# Rv3572, Secreted protein in Mycobacterium tuberculosis

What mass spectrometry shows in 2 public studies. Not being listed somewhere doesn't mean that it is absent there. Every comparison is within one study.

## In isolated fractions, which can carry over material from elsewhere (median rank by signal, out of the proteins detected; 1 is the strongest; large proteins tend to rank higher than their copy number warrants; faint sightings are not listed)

* cultured cells, culture medium  rank 210 of 730 (1 study)

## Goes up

* acid stress pH 4.5 vs pH 6.5 — culture filtrate of Mycobacterium tuberculosis clinical isolate S169 cultures — 2-fold (n=3)

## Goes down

* corramycin (0.125x MIC, 5 d) vs DMSO — Mycobacterium tuberculosis H37Ra cells grown in 7H9 medium with OADC — 2-fold (n=4)